Protein changes in SDHA-knockout versus control human HEK293 cells [1-178 of 536]

SDHA is the flavoprotein subunit of succinate dehydrogenase (complex II). This enzyme oxidises succinate to fumarate in the citric acid cycle and passes the electrons to ubiquinone in the respiratory chain. SDHA knockout and parental HEK293 cells were grown in the same uridine-supplemented medium.

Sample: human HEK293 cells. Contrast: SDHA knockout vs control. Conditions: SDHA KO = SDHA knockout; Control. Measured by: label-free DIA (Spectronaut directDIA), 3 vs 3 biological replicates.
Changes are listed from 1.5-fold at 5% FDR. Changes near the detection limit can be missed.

Of 6945 proteins tested, 291 were higher and 245 lower in “SDHA KO” than in “Control”.

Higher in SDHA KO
symbol,accession,factor,same direction in,q
SNX8,Q9Y5X2,36×,3/3,0.0001
FLNC,Q14315,17×,3/3,0.01
CCDC71L,Q8N9Z2,8.3×,3/3,0.03
NEXN,Q0ZGT2,7.5×,3/3,0.0005
CCN1,O00622,7.2×,3/3,0.0008
MAFK,O60675,6.1×,3/3,0.005
HSPB1,P04792,5.8×,3/3,0.002
CALD1,Q05682,5.2×,3/3,0.0005
MAPK13,O15264,5.1×,2/2,0.002
CD44,P16070,4.9×,3/3,0.01
FHL2,Q14192,4.6×,3/3,0.005
FLNA,P21333,4.2×,3/3,0.001
LMO7,Q8WWI1,4×,3/3,0.005
TGFB1,P01137,3.9×,3/3,0.03
SELENOH,Q8IZQ5,3.9×,3/3,0.0003
UPP1,Q16831,3.8×,3/3,0.003
TPM1,P09493,3.7×,3/3,0.003
ARHGEF40,Q8TER5,3.6×,3/3,0.01
PCK2,Q16822,3.6×,3/3,0.0007
CNN2,Q99439,3.6×,3/3,0.0003
GALC,P54803,3.5×,3/3,0.0005
ITGA7,Q13683,3.4×,3/3,0.007
ANXA3,P12429,3.4×,3/3,0.0007
FN1,P02751,3.3×,3/3,0.001
EPDR1,Q9UM22,3.3×,3/3,0.001
CSRP1,P21291,3.2×,3/3,0.02
ASS1,P00966,3.1×,3/3,0.0009
PDLIM7,Q9NR12,3.1×,3/3,0.001
EFNB3,Q15768,3×,2/2,0.05
P4HA2,O15460,3×,3/3,0.001
MYH11,P35749,2.9×,3/3,0.001
CNTNAP1,P78357,2.8×,3/3,0.02
TUBA4A,P68366,2.8×,3/3,0.004
HLA-DRB1,P01911,2.8×,3/3,0.003
TRPM4,Q8TD43,2.8×,3/3,0.01
ANLN,Q9NQW6,2.8×,3/3,0.0005
UACA,Q9BZF9,2.8×,3/3,0.001
SLC6A9,P48067,2.8×,3/3,0.001
MYH9,P35579,2.8×,3/3,0.001
CRYBG1,Q9Y4K1,2.8×,3/3,0.04
S100A13,Q99584,2.7×,3/3,0.006
LBH,Q53QV2,2.7×,3/3,0.01
ZYX,Q15942,2.7×,3/3,0.001
SQOR,Q9Y6N5,2.7×,3/3,0.0009
CDC42EP1,Q00587,2.7×,3/3,0.0009
CTSZ,Q9UBR2,2.7×,3/3,0.007
SCIN,Q9Y6U3,2.7×,3/3,0.003
PPP1R18,Q6NYC8,2.7×,3/3,0.007
SEPTIN3,Q9UH03,2.7×,3/3,0.004
SEPTIN10,Q9P0V9,2.6×,3/3,0.002
S100A10,P60903,2.6×,3/3,0.01
CYBRD1,Q53TN4,2.6×,3/3,0.009
EEF1A2,Q05639,2.6×,3/3,0.006
KLC3,Q6P597,2.5×,3/3,0.02
SMTN,P53814,2.5×,3/3,0.006
SLC2A3,P11169,2.5×,3/3,0.003
SMPDL3B,Q92485,2.5×,3/3,0.01
CTBS,Q01459,2.5×,3/3,0.005
COL6A2,P12110,2.5×,3/3,0.008
KANK2,Q63ZY3,2.5×,3/3,0.007
CPT1A,P50416,2.4×,3/3,0.004
RRAS,P10301,2.4×,3/3,0.006
ASL,P04424,2.4×,3/3,0.01
ATF3,P18847,2.4×,3/3,0.04
SPECC1L,Q69YQ0,2.4×,3/3,0.02
PALM2AKAP2,Q9Y2D5,2.4×,3/3,0.008
DNAJB2,P25686,2.4×,3/3,0.02
ANXA1,P04083,2.4×,3/3,0.03
TMEM87B,Q96K49,2.4×,3/3,0.01
ACTN1,P12814,2.4×,3/3,0.009
PSPH,P78330,2.4×,3/3,0.003
TMBIM6,P55061,2.4×,3/3,0.001
TPM4,P67936,2.4×,3/3,0.001
TRIOBP,Q9H2D6,2.4×,3/3,0.002
SAYSD1,Q9NPB0,2.4×,3/3,0.03
PPP1R13L,Q8WUF5,2.3×,3/3,0.01
GUSB,P08236,2.3×,3/3,0.002
MYL12B/MYL12A,O14950,2.3×,3/3,0.002
YAP1,P46937,2.3×,3/3,0.004
CSRP2,Q16527,2.3×,3/3,0.005
IL1RAP,Q9NPH3,2.3×,3/3,0.004

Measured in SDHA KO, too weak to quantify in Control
gene name,accession,replicates detected
TAGLN,Q01995,3/3
TPM2,P07951,3/3
HSPB8,Q9UJY1,3/3
CCN2,P29279,3/3
CLDN1,O95832,3/3
COL12A1,Q99715,3/3
CLIP2,Q9UDT6,3/3
MYOF,Q9NZM1,3/3
IRS1,P35568,3/3
EMILIN2,Q9BXX0,3/3
ABHD5,Q8WTS1,3/3
JAM2,P57087,3/3
SLC44A2,Q8IWA5,3/3
NOVA2,Q9UNW9,3/3
DMTN,Q08495,3/3
MAP2,P11137,3/3

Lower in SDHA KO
gene name,accession,factor,same direction in,q
SDHB,P21912,28×,3/3,4e-08
CCDC138,Q96M89,14×,3/3,0.003
COX6A1,P12074,6.8×,2/2,0.0007
CA2,P00918,5.9×,3/3,0.0003
MT-CO2,P00403,5.4×,3/3,0.0003
SCD,O00767,5.2×,3/3,0.0003
MT-CO3,P00414,5.1×,3/3,0.0009
SDHC,Q99643,4.8×,2/2,0.002
NDUFA4,O00483,4.6×,3/3,0.0003
NDUFA7,O95182,4.1×,3/3,0.0004
PPTC7,Q8NI37,4.1×,3/3,0.0005
PHLPP1,O60346,4.1×,3/3,0.04
COX7A2,P14406,4×,3/3,0.0004
PRKAR1B,P31321,3.8×,2/2,0.004
TMEM132E,Q6IEE7,3.7×,2/2,0.01
COX7C,P15954,3.7×,3/3,0.001
NDUFV3,P56181,3.6×,3/3,0.001
NDUFS4,O43181,3.5×,3/3,0.0005
NDUFB9,Q9Y6M9,3.5×,3/3,0.0005
NDUFB8,O95169,3.5×,3/3,0.0008
NDUFS6,O75380,3.5×,3/3,0.0008
NEO1,Q92859,3.4×,3/3,0.003
COX6C,P09669,3.4×,3/3,0.0009
COX5B,P10606,3.4×,3/3,0.0008
HOXA13,P31271,3.3×,2/2,0.02
SDHD,O14521,3.3×,3/3,0.0009
NDUFB7,P17568,3.3×,3/3,0.0005
MT-CO1,P00395,3.2×,3/3,0.001
MT-ND4,P03905,3.2×,3/3,0.004
NDFIP1,Q9BT67,3.2×,3/3,0.006
NDUFB4,O95168,3.1×,3/3,0.0005
SLIT2,O94813,3.1×,3/3,0.0004
SLC1A3,P43003,3×,3/3,0.0005
NDUFA12,Q9UI09,3×,3/3,0.0005
AMOT,Q4VCS5,3×,3/3,0.001
FADS2,O95864,2.9×,3/3,0.001
HGFAC,Q04756,2.9×,3/3,0.007
NDUFS1,P28331,2.7×,3/3,0.0005
PLPP3,O14495,2.7×,3/3,0.001
NRP1,O14786,2.7×,3/3,0.002
NDUFV1,P49821,2.7×,3/3,0.0009
ZNF711,Q9Y462,2.6×,3/3,0.002
TCTN3,Q6NUS6,2.6×,2/2,0.04
PALD1,Q9ULE6,2.6×,3/3,0.008
CDCA7L,Q96GN5,2.5×,3/3,0.007
MT-ND1,P03886,2.5×,3/3,0.007
NDUFB2,O95178,2.5×,3/3,0.0005
ANOS1,P23352,2.5×,2/2,0.01
FAR2,Q96K12,2.5×,3/3,0.007
EFNB1,P98172,2.5×,3/3,0.002
SLC29A2,Q14542,2.5×,3/3,0.05
NDUFV2,P19404,2.5×,3/3,0.002
LAPTM4B,Q86VI4,2.5×,2/2,0.02
DDX28,Q9NUL7,2.5×,3/3,0.003
EPHA7,Q15375,2.4×,3/3,0.001
NDUFS5,O43920,2.4×,3/3,0.003
HMGCS1,Q01581,2.4×,3/3,0.001
NDUFA10,O95299,2.4×,3/3,0.002
FREM2,Q5SZK8,2.4×,3/3,0.01
CYBA,P13498,2.4×,3/3,0.009
LEPR,P48357,2.3×,3/3,0.03
NPTX1,Q15818,2.3×,3/3,0.001
CD99L2,Q8TCZ2,2.3×,3/3,0.004
SLC1A1,P43005,2.3×,3/3,0.04
MSX2,P35548,2.3×,2/2,0.02
TMT1A,Q9H8H3,2.3×,3/3,0.004
NRSN2,Q9GZP1,2.3×,2/2,0.04
GJA1,P17302,2.3×,3/3,0.009
KLHL15,Q96M94,2.3×,3/3,0.02
EPHA4,P54764,2.3×,3/3,0.005
NDUFB1,O75438,2.2×,3/3,0.006
IL6ST,P40189,2.2×,2/2,0.01
ALDOC,P09972,2.2×,3/3,0.008
WDR6,Q9NNW5,2.2×,3/3,0.002
SPPL2B,Q8TCT7,2.2×,2/2,0.02
MT-ND2,P03891,2.2×,3/3,0.005
ALKBH7,Q9BT30,2.2×,3/3,0.03
NDUFA2,O43678,2.2×,3/3,0.001
AFG1L,Q8WV93,2.2×,2/2,0.02
NDUFB3,O43676,2.2×,3/3,0.001
TMEM59,Q9BXS4,2.2×,3/3,0.02

The remaining complex II subunits SDHB, SDHC and SDHD are strongly reduced, and SDHA itself was measured in only one knockout replicate, at a much lower level. Complex IV and complex I subunits and SCD also decline, while FLNC, CALD1, TAGLN, TPM2 and CCN2 rise in a cytoskeletal program. Some large changes with no clear link to complex II, such as the 36-fold rise in SNX8, may reflect the particular knockout clone.